Title: Drosophila melanogaster GEO09476p1 (glob1) [Q9VF15]

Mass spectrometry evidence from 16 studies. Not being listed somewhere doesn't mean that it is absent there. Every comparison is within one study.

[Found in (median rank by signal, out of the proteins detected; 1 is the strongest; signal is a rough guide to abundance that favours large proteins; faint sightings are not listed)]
* testis  rank 160 of 5700 (1 study)
* whole body  rank 240 of 3100 (3 studies, 190 to 890)
* prepupa  rank 410 of 6900 (1 study)
* head  rank 440 of 5300 (3 studies, 190 to 850)
* larva  rank 540 of 5100 (2 studies, 500 to 590)
* midgut  rank 580 of 2400 (1 study)
* flight muscle  rank 670 of 2200 (1 study)
* male accessory gland  rank 880 of 1500 (1 study)
* embryo  rank 920 of 1600 (1 study)
* female reproductive tract  rank 1100 of 1700 (1 study)
* S2R+ cells  rank 1700 of 4200 (1 study)

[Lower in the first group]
* Lsp2 RNAi vs lacZ RNAi control [adult female Drosophila melanogaster at day 4]: 1.6× (n=6)
* P. entomophila infection (16 h) vs uninfected [dissected guts of adult female Drosophila melanogaster]: 1.7× (n=5)
* Fl(2)d knockdown vs lacZ control knockdown [Drosophila S2R+ cells]: 1.6× (n=4)

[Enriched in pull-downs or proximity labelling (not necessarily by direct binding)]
* cytosolic V5-TurboID vs lacZ without TurboID [NeutrAvidin pull-downs of biotinylated proteins from fat body of Drosophila melanogaster larvae 0 h after wing imaginal disc ablation]: 15× (n=3)

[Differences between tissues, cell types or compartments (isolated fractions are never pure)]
* jump muscle vs flight muscle [Drosophila melanogaster]: 1.7× higher (n=2)